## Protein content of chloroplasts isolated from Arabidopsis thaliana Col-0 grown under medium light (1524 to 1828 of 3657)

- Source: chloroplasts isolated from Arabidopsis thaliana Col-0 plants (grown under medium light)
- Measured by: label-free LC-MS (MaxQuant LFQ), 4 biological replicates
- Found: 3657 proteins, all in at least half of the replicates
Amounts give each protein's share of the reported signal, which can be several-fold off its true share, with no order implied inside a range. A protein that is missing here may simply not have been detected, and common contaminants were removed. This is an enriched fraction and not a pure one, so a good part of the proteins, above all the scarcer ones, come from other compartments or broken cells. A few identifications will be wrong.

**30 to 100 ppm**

| Id | Protein id | Name | Usual location |
| --- | --- | --- | --- |
| 5FCL | Q8L539 | 5-formyltetrahydrofolate cyclo-ligase, mitochondrial | mitochondrion |
| ABC1K7 | B9DGY1 | Protein ACTIVITY OF BC1 COMPLEX KINASE 7, chloroplastic | plastid and chloroplast |
| ABCB29 | Q9LZB8 | ABC transporter B family member 29, chloroplastic | plastid and chloroplast |
| ABCC2 | Q6NLC1 | ABC transporter D family member 2, chloroplastic | membrane and plastid |
| ABCF4 | Q9M1H3 | ABC transporter F family member 4 |  |
| ABCI8 | Q9ZS97 | Iron-sulfur cluster assembly SufBD family protein ABCI8, chloroplastic | plastid and chloroplast |
| ACA11 | Q9M2L4 | Putative calcium-transporting ATPase 11, plasma membrane-type | membrane |
| ACX1 | O65202 | Peroxisomal acyl-coenzyme A oxidase 1 | peroxisome |
| ADH2 | Q96533 | Alcohol dehydrogenase class-3 | cytoplasm |
| AGT1 | Q56YA5 | Serine--glyoxylate aminotransferase | peroxisome |
| AHA11 | Q9LV11 | ATPase 11, plasma membrane-type | membrane |
| AHP3 | Q9SAZ5 | Histidine-containing phosphotransfer protein 3 | cytoplasm and cytosol |
| AIR12 | Q94BT2 | Auxin-induced in root cultures protein 12 | cell membrane |
| ALATS | P36428 | Alanine--tRNA ligase | mitochondrion and cytoplasm |
| AMY3 | Q94A41 | Alpha-amylase 3, chloroplastic | plastid and chloroplast |
| AOC4 | Q93ZC5 | Allene oxide cyclase 4, chloroplastic | plastid and chloroplast |
| APR1 | P92979 | 5'-adenylylsulfate reductase 1, chloroplastic | plastid and chloroplast |
| APUM3 | Q9ZW02 | Pumilio homolog 3 | cytoplasm |
| ARL8B/ARL8A | Q93Y31 | ADP-ribosylation factor-like protein 8b | late endosome membrane and lysosome |
| ASP3 | P46644 | Aspartate aminotransferase 3, chloroplastic | plastid and chloroplast |
| At1g05270 | AT1G05270 | TraB family protein |  |
| AT1G21630 | AT1G21630 | Calcium-binding EF hand family protein |  |
| AT1G22410 | AT1G22410 | Class-II DAHP synthetase family protein |  |
| AT1G24240 | AT1G24240 | Ribosomal protein L19 family protein |  |
| At1g24610 | AT1G24610 | Rubisco methyltransferase family protein |  |
| AT1G30470 | AT1G30470 | SIT4 phosphatase-associated family protein |  |
| AT1G32160 | AT1G32160 | beta-casein (DUF760) |  |
| AT1G33590 | AT1G33590 | Leucine-rich repeat (LRR) family protein |  |
| AT1G34220.2 | AT1G34220.2 |  |  |
| AT1G48620.1 | AT1G48620.1 | high mobility group A5 |  |
| AT1G49975 | AT1G49975 | photosystem I reaction center subunit N |  |
| AT1G64430 | AT1G64430 | Pentatricopeptide repeat (PPR) superfamily protein |  |
| AT1G65820 | AT1G65820 | microsomal glutathione s-transferase |  |
| At1g67680 | AT1G67680 | SRP72 RNA-binding domain-containing protein |  |
| At2g01870 | AT2G01870 | transmembrane protein |  |
| At2g14610 | P33154 | Pathogenesis-related protein 1 | secreted and extracellular space |
| AT2G14880 | AT2G14880 | SWIB/MDM2 domain superfamily protein |  |
| AT2G15860 | AT2G15860 | BAT2 domain protein |  |
| AT2G18330 | AT2G18330 | AAA-type ATPase family protein |  |
| AT2G20820 | AT2G20820 | Expressed protein |  |
| AT2G20940 | AT2G20940 | transmembrane protein%2C putative (DUF1279) |  |
| At2g23930 | O82221 | Probable small nuclear ribonucleoprotein G | nucleus |
| At2g25520 | Q9SKJ7 | Probable sugar phosphate/phosphate translocator At2g25520 | membrane |
| AT2G26780 | AT2G26780 | ARM repeat superfamily protein |  |
| At2g34970 | AT2G34970 | Trimeric LpxA-like enzyme |  |
| AT2G36885 | AT2G36885 | translation initiation factor |  |
| At2g41040 | Q0WPT7 | Uncharacterized methyltransferase At2g41040, chloroplastic | plastid and chloroplast |
| At3g02880 | Q9M8T0 | Probable inactive receptor kinase At3g02880 | membrane |
| AT3G03330 | AT3G03330 | NAD(P)-binding Rossmann-fold superfamily protein |  |
| AT3G07170 | AT3G07170 | Sterile alpha motif (SAM) domain-containing protein |  |
| AT3G08030 | AT3G08030 | DNA-directed RNA polymerase subunit beta (Protein of unknown function%2C DUF642) |  |
| AT3G13060 | AT3G13060 | evolutionarily conserved C-terminal region 5 |  |
| At3g15260 | Q9LDA7 | Probable protein phosphatase 2C 39 |  |
| AT3G17020 | AT3G17020 | Adenine nucleotide alpha hydrolases-like superfamily protein |  |
| AT3G25680 | AT3G25680 | SLH domain protein |  |
| At3g28270 | Q9LHD9 | UPF0496 protein At3g28270 | membrane |
| AT3G50790 | AT3G50790 | esterase/lipase/thioesterase family protein |  |
| At3g51660 | AT3G51660 | Tautomerase/MIF superfamily protein |  |
| AT3G53560 | AT3G53560 | Tetratricopeptide repeat (TPR)-like superfamily protein |  |
| AT3G56130 | AT3G56130 | BCCP-Like Protein 3 |  |
| AT3G56290 | AT3G56290 | potassium transporter |  |
| At4g01037 | A0MFS5 | Protein WHAT'S THIS FACTOR 1 homolog, chloroplastic | plastid and chloroplast |
| AT4G02370 | AT4G02370 | pectinesterase (Protein of unknown function%2C DUF538) |  |
| AT4G10060.2 | AT4G10060.2 | Beta-glucosidase%2C GBA2 type family protein |  |
| AT4G15790 | AT4G15790 | uveal autoantigen with coiled-coil/ankyrin |  |
| AT4G16180 | AT4G16180 | transmembrane protein |  |
| At4g24090 | AT4G24090 | homer protein |  |
| AT4G25900 | AT4G25900 | Galactose mutarotase-like superfamily protein |  |
| At4g30220 | Q9SUM2 | Probable small nuclear ribonucleoprotein F | nucleus |
| At4g32610 | AT4G32610 | copper ion binding protein |  |
| AT4G36530 | AT4G36530 | alpha/beta-Hydrolases superfamily protein |  |
| AT4G38220 | AT4G38220 | aquaporin interactor |  |
| AT5G01010 | AT5G01010 | retinal-binding protein |  |
| At5g04600 | AT5G04600 | RNA-binding (RRM/RBD/RNP motifs) family protein |  |
| AT5G08570.3 | AT5G08570.3 | Pyruvate kinase family protein |  |
| At5g08650 | Q9FNM5 | Translation factor GUF1 homolog, chloroplastic | plastid and chloroplast |
| At5g11900 | AT5G11900 | Translation initiation factor SUI1 family protein |  |
| At5g13560 | AT5G13560 | structural maintenance of chromosomes protein |  |
| At5g14590 | Q8LPJ5 | Isocitrate dehydrogenase [NADP], chloroplastic/mitochondrial | plastid and chloroplast |
| AT5G15610 | AT5G15610 | Proteasome component (PCI) domain protein |  |
| At5g15980 | Q8LPF1 | Small ribosomal subunit protein mS81 (rPPR8) | mitochondrion |
| AT5G16810 | AT5G16810 | Protein kinase superfamily protein |  |
| At5g19140 | AT5G19140 | (thale cress) hypothetical protein |  |
| At5g24710 | AT5G24710 | Transducin/WD40-2 Protien |  |
| AT5G27290 | AT5G27290 | stress regulated protein |  |
| At5g28740 | AT5G28740 | Tetratricopeptide repeat (TPR)-like superfamily protein |  |
| AT5G35180 | AT5G35180 | ENHANCED DISEASE RESISTANCE protein (DUF1336) |  |
| AT5G35430.1 | AT5G35430.1 | Tetratricopeptide repeat (TPR)-like superfamily protein |  |
| At5g39590 | AT5G39590 | TLD-domain containing nucleolar protein |  |
| AT5G43960.2 | AT5G43960.2 | Nuclear transport factor 2 (NTF2) family protein with RNA binding (RRM-RBD-RNP motifs) domain-containing protein |  |
| At5g45160 | Q9FKE9 | Protein ROOT HAIR DEFECTIVE 3 homolog 2 | endoplasmic reticulum |
| AT5G45170 | AT5G45170 | Haloacid dehalogenase-like hydrolase (HAD) superfamily protein |  |
| At5g55960 | AT5G55960 | transmembrane protein C9orf5 protein |  |
| AT5G58100 | AT5G58100 | transmembrane protein |  |
| At5g59670 | Q9FN94 | Receptor-like protein kinase At5g59670 | cell membrane |
| AT5G64130 | AT5G64130 | cAMP-regulated phosphoprotein 19-related protein |  |
| AT5G65250 | AT5G65250 | transmembrane protein |  |
| At5g67630 | AT5G67630 | P-loop containing nucleoside triphosphate hydrolases superfamily protein |  |
| ATR1 | Q9SB48 | NADPH--cytochrome P450 reductase 1 | endoplasmic reticulum |
| ATS1 | Q43307 | Glycerol-3-phosphate acyltransferase, chloroplastic | plastid and chloroplast |
| ATX1 | Q94BT9 | Copper transport protein ATX1 | cytoplasm and cytosol |
| AXS2 | Q9SGE0 | UDP-D-apiose/UDP-D-xylose synthase 2 | cytoplasm |
| BCHC2 | F4IG73 | BEACH domain-containing protein C2 |  |
| BETAC-AD | O81742 | Beta-adaptin-like protein C | Golgi and cytoplasmic vesicle |
| BG2 | P33157 | Glucan endo-1,3-beta-glucosidase, acidic isoform | endoplasmic reticulum and secreted |
| BRR2A | Q9SYP1 | DExH-box ATP-dependent RNA helicase DExH12 | nucleus |
| BRR2C | Q9FNQ1 | DExH-box ATP-dependent RNA helicase DExH14 | nucleus |
| C50 | Q8GUN6 | Chaperone protein dnaJ 50 | endoplasmic reticulum |
| CAC2 | O04983 | Biotin carboxylase, chloroplastic | plastid and chloroplast |
| CAO | O22265 | Signal recognition particle 43 kDa protein, chloroplastic | plastid and chloroplast |
| CBF5 | Q9LD90 | H/ACA ribonucleoprotein complex subunit 4 | nucleus and nucleolus |
| CBSCBSPB3 | Q9LF97 | CBS domain-containing protein CBSCBSPB3 | membrane |
| CCS1 | Q9XIA4 | Cytochrome c biogenesis protein CCS1, chloroplastic | plastid and chloroplast |
| CCT4 | Q9LV21 | T-complex protein 1 subunit delta | cytoplasm |
| CCT5 | O04450 | T-complex protein 1 subunit epsilon | cytoplasm |
| CCT7 | Q9SF16 | T-complex protein 1 subunit eta | cytoplasm |
| CDC5 | P92948 | Cell division cycle 5-like protein | nucleus |
| CDKA-1 | P24100 | Cyclin-dependent kinase A-1 | cytoplasm and nucleus |
| CESA3 | Q941L0 | Cellulose synthase A catalytic subunit 3 [UDP-forming] | cell membrane and Golgi |
| CFBP1 | P25851 | Fructose-1,6-bisphosphatase 1, chloroplastic | plastid and chloroplast |
| CHI1 | P41088 | Chalcone--flavanone isomerase 1 |  |
| CHI3 | Q8VZW3 | Probable chalcone--flavanone isomerase 3 |  |
| CHR11/CHR17 | Q8RWY3 | ISWI chromatin-remodeling complex ATPase CHR11 | nucleus |
| CLC2 | O04209 | Clathrin light chain 2 | cell membrane and cytoplasmic vesicle membrane |
| CLPP4 | Q94B60 | ATP-dependent Clp protease proteolytic subunit 4, chloroplastic | plastid and chloroplast |
| CLPP6 | Q9SAA2 | ATP-dependent Clp protease proteolytic subunit 6, chloroplastic | plastid and chloroplast |
| CML10 | P30187 | Calmodulin-like protein 10 |  |
| COG1 | Q9FFF3 | Conserved oligomeric Golgi complex subunit 1 | Golgi |
| COG7 | Q9FGN0 | Conserved oligomeric Golgi complex subunit 7 | Golgi |
| CPK11 | Q39016 | Calcium-dependent protein kinase 11 | cytoplasm and nucleus |
| CRWN1 | F4HRT5 | Protein CROWDED NUCLEI 1 | nucleus and nucleoplasm |
| CSI1 | F4IIM1 | Protein CELLULOSE SYNTHASE INTERACTIVE 1 | cell membrane and Golgi |
| CSN1 | P45432 | COP9 signalosome complex subunit 1 | cytoplasm and nucleus |
| CSN3 | Q8W575 | COP9 signalosome complex subunit 3 | cytoplasm and nucleus |
| CUL4 | Q8LGH4 | Cullin-4 | nucleus |
| CYFBP | Q9MA79 | Fructose-1,6-bisphosphatase, cytosolic | cytoplasm and nucleus |
| CYP18-3/CYP19-2 | P34790 | Peptidyl-prolyl cis-trans isomerase CYP18-3 | cytoplasm |
| CYP19-4 | Q8LDP4 | Peptidyl-prolyl cis-trans isomerase CYP19-4 | cytoplasm and membrane |
| CYP21-2 | Q8L8W5 | Peptidyl-prolyl cis-trans isomerase CYP21-2 | endoplasmic reticulum |
| CYP71B6 | O65787 | Cytochrome P450 71B6 | membrane |
| CYP72A15 | Q9LUC5 | Cytochrome P450 72A15 | membrane |
| CYP79F1 | Q949U1 | Dihomomethionine N-hydroxylase | endoplasmic reticulum |
| CYP83B1 | O65782 | Cytochrome P450 83B1 | membrane |
| CYP84A1 | Q42600 | Cytochrome P450 84A1 | membrane |
| CYP97B3 | O23365 | Cytochrome P450 97B3, chloroplastic | plastid and chloroplast |
| CYTC-2 | Q9T0G2 | Cytochrome c-2 | mitochondrion |
| DCD | F4HYF3 | Bifunctional D-cysteine desulfhydrase/1-aminocyclopropane-1-carboxylate deaminase, mitochondrial | mitochondrion |
| DRP3A | Q8S944 | Dynamin-related protein 3A | mitochondrion and peroxisome |
| DTX46 | Q8W4G3 | Protein DETOXIFICATION 46, chloroplastic | plastid and chloroplast |
| ECT2 | Q9LJE5 | YTH domain-containing protein ECT2 | cytoplasm and nucleus |
| EIF(ISO)4E | O04663 | Eukaryotic translation initiation factor isoform 4E |  |
| EIL1 | Q9SLH0 | ETHYLENE INSENSITIVE 3-like 1 protein | nucleus |
| EMB1796 | Q9M3A8 | Pentatricopeptide repeat-containing protein At3g49240, mitochondrial | mitochondrion |
| EMB2731 | Q9FG71 | ER membrane protein complex subunit 8/9 homolog |  |
| EPSIN2 | Q67YI9 | Clathrin interactor EPSIN 2 | Golgi and cytoplasmic vesicle |
| ERD3 | Q94II3 | Probable methyltransferase PMT21 | endoplasmic reticulum |
| ERD7 | O48832 | Protein EARLY-RESPONSIVE TO DEHYDRATION 7, chloroplastic | plastid and chloroplast |
| FBA3 | Q9ZU52 | Fructose-bisphosphate aldolase 3, chloroplastic | plastid and chloroplast |
| FDH | Q570B4 | 3-ketoacyl-CoA synthase 10 | endoplasmic reticulum |
| FIP1 | Q9SE96 | GEM-like protein 1 |  |
| FLA7 | Q9SJ81 | Fasciclin-like arabinogalactan protein 7 | cell membrane |
| FMT | F4J5S1 | Clustered mitochondria protein | cytoplasm |
| FTRC | Q9SJ89 | Ferredoxin-thioredoxin reductase catalytic chain, chloroplastic | plastid and chloroplast |
| FTSHI1 | O22993 | Probable inactive ATP-dependent zinc metalloprotease FTSHI 1, chloroplastic | plastid and chloroplast |
| FTSHI3 | Q9M895 | Probable inactive ATP-dependent zinc metalloprotease FTSHI 3, chloroplastic | plastid and chloroplast |
| FTSHI4 | F4KF14 | Probable inactive ATP-dependent zinc metalloprotease FTSHI 4, chloroplastic | plastid and chloroplast |
| G6PD5 | Q9LK23 | Glucose-6-phosphate 1-dehydrogenase 5, cytoplasmic | cytoplasm and cytosol |
| G6PD6 | Q9FJI5 | Glucose-6-phosphate 1-dehydrogenase 6, cytoplasmic | cytoplasm and cytosol |
| GAUT8 | Q9LSG3 | Galacturonosyltransferase 8 | Golgi |
| GET3A | Q949M9 | ATPase GET3A | cytoplasm and cytosol |
| GFA2 | Q8GWW8 | Chaperone protein dnaJ GFA2, mitochondrial | mitochondrion |
| GLYR1 | Q9LSV0 | Glyoxylate/succinic semialdehyde reductase 1 | cytoplasm and cytosol |
| GNAT8 | Q9ZV06 | GCN5-related N-acetyltransferase 8 | cytoplasm and nucleus |
| GRXC2 | Q9FNE2 | Glutaredoxin-C2 | cytoplasm |
| GSA1 | P42799 | Glutamate-1-semialdehyde 2,1-aminomutase 1, chloroplastic | plastid and chloroplast |
| HEN2 | Q9ZVW2 | DExH-box ATP-dependent RNA helicase DExH10 | nucleus and nucleoplasm |
| HMGB4 | Q42344 | High mobility group B protein 4 | nucleus and cytoplasm |
| HOP1 | Q9LNB6 | Hsp70-Hsp90 organizing protein 1 | cytoplasm and nucleus |
| HPGT2 | Q94A05 | Hydroxyproline O-galactosyltransferase HPGT2 | Golgi |
| HSP70-17 | F4JMJ1 | Heat shock 70 kDa protein 17 | endoplasmic reticulum |
| HSP90-6 | F4JFN3 | Heat shock protein 90-6, mitochondrial | mitochondrion |
| HSR4 | Q8VZG2 | Protein HYPER-SENSITIVITY-RELATED 4 | membrane |
| HXK2 | P93834 | Hexokinase-2 | mitochondrion |
| IBR3 | Q8RWZ3 | Probable acyl-CoA dehydrogenase IBR3 | peroxisome |
| IMPA4 | O80480 | Importin subunit alpha-4 | nucleus |
| IPK2a | Q9LY23 | Inositol polyphosphate multikinase alpha | nucleus and cell membrane |
| ISPD | P69834 | 2-C-methyl-D-erythritol 4-phosphate cytidylyltransferase, chloroplastic | plastid and chloroplast |
| ISPG | F4K0E8 | 4-hydroxy-3-methylbut-2-en-1-yl diphosphate synthase (ferredoxin), chloroplastic | plastid and chloroplast |
| KEA2 | O65272 | K(+) efflux antiporter 2, chloroplastic | plastid and chloroplast |
| KOR | Q38890 | Endoglucanase 25 | cell membrane |
| LARP1A | Q940X9 | La-related protein 1A | cytoplasm and p-body |
| LIP1 | Q9ZWT1 | Lipoyl synthase, mitochondrial | mitochondrion |
| LRR-RLK | C0LGN2 | Probable leucine-rich repeat receptor-like serine/threonine-protein kinase At3g14840 | cell membrane |
| LTO1 | Q8L540 | Thiol-disulfide oxidoreductase LTO1 | plastid and chloroplast |
| MIND1 | Q9MBA2 | Septum site-determining protein minD homolog, chloroplastic | plastid and chloroplast |
| MLP329/MLP328 | Q9ZVF2 | MLP-like protein 329 |  |
| MORF5 | Q9C7Y2 | Multiple organellar RNA editing factor 5, chloroplastic/mitochondrial | mitochondrion and plastid |
| MORF8 | Q9LKA5 | Multiple organellar RNA editing factor 8, chloroplastic/mitochondrial | mitochondrion and plastid |
| MOS1 | Q9SB63 | Protein MODIFIER OF SNC1 1 |  |
| MPC4 | O49636 | Mitochondrial pyruvate carrier 4 | mitochondrion |
| MS2 | Q9SRV5 | 5-methyltetrahydropteroyltriglutamate--homocysteine methyltransferase 2 | cytoplasm and cytosol |
| MSRB1 | Q9C8M2 | Peptide methionine sulfoxide reductase B1, chloroplastic | plastid and chloroplast |
| MSRB2 | Q9C5C8 | Peptide methionine sulfoxide reductase B2, chloroplastic | plastid and chloroplast |
| NADP-ME2 | Q9LYG3 | NADP-dependent malic enzyme 2 | cytoplasm |
| NDK1 | P39207 | Nucleoside diphosphate kinase 1 | peroxisome and nucleus |
| neoAT3G04260.11 | neoAT3G04260.11 | plastid transcriptionally active 3,PIGMENT DEFECTIVE 324 |  |
| neoAT3G59820.41 | neoAT3G59820.41 | leucine zipper-EF-hand-containing transmembrane protein 1 |  |
| neoAT5G36790.31 | neoAT5G36790.31 | Haloacid dehalogenase-like hydrolase (HAD) superfamily protein |  |
| neoAT5G47860.11 | neoAT5G47860.11 | Gut esterase (DUF1350) |  |
| NIFU4 | Q9LIG6 | NifU-like protein 4, mitochondrial | mitochondrion |
| NOP5-1 | O04658 | Probable nucleolar protein 5-1 | nucleus and nucleolus |
| NRP1 | Q9ZQ80 | Nodulin-related protein 1 |  |
| NTF2 | Q9FME2 | Nuclear transport factor 2 | cytoplasm and nucleus |
| NUP50A | Q9C829 | Nuclear pore complex protein NUP50A | nucleus and nucleoplasm |
| OASB | P47999 | Cysteine synthase, chloroplastic/chromoplastic | plastid and chloroplast |
| ORLIKE | Q8VYD8 | Protein ORANGE-LIKE, chloroplastic | plastid and chloroplast |
| PAB | Q94JY0 | Protein IN CHLOROPLAST ATPASE BIOGENESIS, chloroplastic | plastid and chloroplast |
| PABN1 | Q93VI4 | Polyadenylate-binding protein 1 | nucleus and cytoplasm |
| PAE7 | Q940J8 | Pectin acetylesterase 7 | secreted and cell wall |
| PAF2 | O23712 | Proteasome subunit alpha type-1-B | cytoplasm and nucleus |
| PAG1 | O23715 | Proteasome subunit alpha type-3 | cytoplasm and nucleus |
| PAL2 | P45724 | Phenylalanine ammonia-lyase 2 | cytoplasm |
| PATL4 | Q94C59 | Patellin-4 | membrane and cytoplasm |
| PBL17 | Q8H1E3 | Probable serine/threonine-protein kinase PBL17 | cell membrane |
| PDH-E1 ALPHA | O24457 | Pyruvate dehydrogenase E1 component subunit alpha-3, chloroplastic | plastid and chloroplast |
| PES1 | Q9ZVN2 | Phytyl ester synthase 1, chloroplastic | plastid and chloroplast |
| PES2 | Q9LW26 | Phytyl ester synthase 2, chloroplastic | plastid and chloroplast |
| PEX11B | Q9STY0 | Peroxisomal membrane protein 11B | peroxisome |
| PFK7 | Q9C5J7 | ATP-dependent 6-phosphofructokinase 7 | cytoplasm |
| PHOT1 | O48963 | Phototropin-1 | cell membrane and cytoplasm |
| PIN3 | Q9S7Z8 | Auxin efflux carrier component 3 | cell membrane |
| PIP2-2 | P43287 | Aquaporin PIP2-2 | cell membrane |
| PLDGAMMA1 | Q9T053 | Phospholipase D gamma 1 | cytoplasm and membrane |
| PLSP1 | Q8H0W1 | Chloroplast processing peptidase | plastid and chloroplast |
| PP2A1/PP2A2 | Q07099 | Serine/threonine-protein phosphatase PP2A-1 catalytic subunit | cytoplasm |
| PP2AA2 | Q38950 | Serine/threonine-protein phosphatase 2A 65 kDa regulatory subunit A beta isoform | cytoplasm and cytosol |
| PSAK | Q9SUI5 | Photosystem I reaction center subunit psaK, chloroplastic | plastid and chloroplast |
| psbF | P62095 | Cytochrome b559 subunit beta | plastid and chloroplast |
| PSL5 | Q9FN05 | Probable glucan 1,3-alpha-glucosidase | endoplasmic reticulum |
| PSP | O82796 | Phosphoserine phosphatase, chloroplastic | plastid and chloroplast |
| PTAC5 | A1A6M1 | Protein disulfide isomerase pTAC5, chloroplastic | plastid and chloroplast |
| PUMP5 | Q9SJY5 | Mitochondrial uncoupling protein 5 | mitochondrion |
| PUX10 | Q9M0N1 | Plant UBX domain-containing protein 10 |  |
| PVA12 | Q9SHC8 | Vesicle-associated protein 1-2 | endoplasmic reticulum |
| PXG3 | O22788 | Probable peroxygenase 3 | microsome membrane and plastid |
| PYRE-F | Q42586 | Uridine 5'-monophosphate synthase |  |
| RABA1B | Q39222 | Ras-related protein RABA1b | cell membrane |
| RABA1D | Q9SN35 | Ras-related protein RABA1d | early endosome membrane and Golgi |
| RABE1A | O24466 | Ras-related protein RABE1a | Golgi and cell membrane |
| RBG3 | Q9FNR1 | Glycine-rich RNA-binding protein 3, mitochondrial | mitochondrion |
| RGP2 | Q9LFW1 | UDP-arabinopyranose mutase 2 | cytoplasm and cytosol |
| RH12 | Q9M2E0 | DEAD-box ATP-dependent RNA helicase 12 | cytoplasm and p-body |
| RH14 | Q8H136 | DEAD-box ATP-dependent RNA helicase 14 | nucleus |
| RLM3 | Q9FT77 | Disease resistance protein RLM3 |  |
| RNR1 | Q6NQJ6 | Ribonuclease II, chloroplastic/mitochondrial | mitochondrion and plastid |
| RPL13AA | Q9SFU1 | Large ribosomal subunit protein uL13z |  |
| RPL7AA | P49692 | Large ribosomal subunit protein eL8z |  |
| RPN9A | Q8RWF0 | 26S proteasome non-ATPase regulatory subunit 13 homolog A |  |
| RPN9B | Q8GYA6 | 26S proteasome non-ATPase regulatory subunit 13 homolog B |  |
| RPS15AA | P42798 | Small ribosomal subunit protein uS8z/uS8w | cytoplasm |
| RPS21B | Q9M337 | Small ribosomal subunit protein eS21z |  |
| RPS26C/RPS26A/RPS26B | Q9LYK9 | Small ribosomal subunit protein eS26x |  |
| RPS6A | O48549 | Small ribosomal subunit protein eS6z |  |
| RRA3 | Q9LN62 | Arabinosyltransferase RRA3 | Golgi |
| RRF | Q9M1X0 | Ribosome-recycling factor, chloroplastic | plastid and chloroplast |
| SAC7 | Q9C5G5 | Phosphoinositide phosphatase SAC7 | endoplasmic reticulum and cytoplasmic vesicle membrane |
| SE | Q9ZVD0 | Serrate RNA effector molecule | nucleus |
| SEC6 | Q94AI6 | Exocyst complex component SEC6 | cytoplasm and cytosol |
| SEC8 | Q93YU5 | Exocyst complex component SEC8 | cytoplasm and cytosol |
| SKIP | O80653 | SNW/SKI-interacting protein | nucleus |
| SKL1 | Q9LW20 | Probable inactive shikimate kinase like 1, chloroplastic | plastid and chloroplast |
| SKL2 | O82290 | Probable inactive shikimate kinase like 2, chloroplastic | plastid and chloroplast |
| SKU5 | Q9SU40 | Monocopper oxidase-like protein SKU5 | secreted and cell wall |
| SMD1A/SMD1B | Q9SSF1 | Small nuclear ribonucleoprotein SmD1a | nucleus and nucleolus |
| SNX1 | Q9FG38 | Sorting nexin 1 | cytoplasm and endosome membrane |
| SR1IP1 | Q66GP0 | BTB/POZ domain-containing protein SR1IP1 |  |
| SSL10 | Q4V3D9 | Protein STRICTOSIDINE SYNTHASE-LIKE 10 | vacuole |
| SSL4 | Q9SD07 | Protein STRICTOSIDINE SYNTHASE-LIKE 4 | vacuole |
| SSL9 | Q9M1J6 | Protein STRICTOSIDINE SYNTHASE-LIKE 9 | vacuole |
| SSU1 | Q9ZW85 | 3-isopropylmalate dehydratase small subunit 1 | plastid and chloroplast |
| STL2P | Q39221 | SEC12-like protein 2 | endoplasmic reticulum and Golgi |
| TAAC | Q9M024 | Thylakoid ADP,ATP carrier protein, chloroplastic | plastid and chloroplast |
| THFS | Q9SPK5 | Formate--tetrahydrofolate ligase |  |
| TIF3D1 | P56820 | Eukaryotic translation initiation factor 3 subunit D | cytoplasm |
| TIF3E1 | Q9C5Z3 | Eukaryotic translation initiation factor 3 subunit E | cytoplasm and nucleus |
| TIM21 | Q1G3L1 | Probable mitochondrial import inner membrane translocase subunit TIM21 | mitochondrion |
| TIM23-2 | Q38820 | Mitochondrial import inner membrane translocase subunit TIM23-2 | mitochondrion |
| TIM44-2 | Q5XF06 | Mitochondrial import inner membrane translocase subunit TIM44-2 | mitochondrion |
| TL20.3 | Q8H1Q1 | Thylakoid lumenal protein TL20.3, chloroplastic | plastid and chloroplast |
| TMN8 | F4KIB2 | Transmembrane 9 superfamily member 8 | endosome membrane and Golgi |
| TS1 | Q9S7B5 | Threonine synthase 1, chloroplastic | plastid and chloroplast |
| TUBB5 | P29513 | Tubulin beta-5 chain | cytoplasm and cytoskeleton |
| TUBB9 | P29517 | Tubulin beta-9 chain | cytoplasm and cytoskeleton |
| UBP12 | Q9FPT1 | Ubiquitin C-terminal hydrolase 12 |  |
| UPL3 | Q6WWW4 | E3 ubiquitin-protein ligase UPL3 |  |
| UXS1 | Q8VZC0 | UDP-glucuronic acid decarboxylase 1 | Golgi |
| VHA-F | Q9ZQX4 | V-type proton ATPase subunit F | vacuole |
| VIK | Q9XI87 | Serine/threonine-protein kinase VIK | vacuole |
| VPS29 | Q9STT2 | Vacuolar protein sorting-associated protein 29 | cytoplasm and endosome membrane |
| VPS35C | A8R7K9 | Vacuolar protein sorting-associated protein 35C | cytoplasm and endosome membrane |
| VSR3/VSR4 | O80977 | Vacuolar-sorting receptor 3 | membrane and Golgi |
| WDL4 | Q9SJ62 | Protein WVD2-like 4 | cytoplasm and cytoskeleton |
| WIT1 | Q8L7E5 | WPP domain-interacting tail-anchored protein 1 | nucleus |
| XI-K | F4K5J1 | Myosin-17 | cytoplasm |
| YchF1 | Q9SA73 | Obg-like ATPase 1 | cytoplasm and cytosol |